== 5575278 – Glutathione transferase, Aedes aegypti [A0A6I8TLA6] ==

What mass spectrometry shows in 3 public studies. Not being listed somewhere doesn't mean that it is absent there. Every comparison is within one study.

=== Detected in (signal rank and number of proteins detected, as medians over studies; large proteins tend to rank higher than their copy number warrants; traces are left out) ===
Aag-2 cells (Aedes aegypti with Chikungunya virus)  no. 3 of 1300 (1 study)
Aag-2 cells  no. 4 of 1400 (1 study)
adult female  no. 13 of 450 (1 study)
larva  no. 51 of 860 (1 study)
testis (Aedes aegypti with Wolbachia pipientis)  no. 800 of 2400 (1 study)

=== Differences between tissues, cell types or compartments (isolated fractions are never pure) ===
early embryo vs testis [Aedes aegypti]: quantified only in testis (n=3)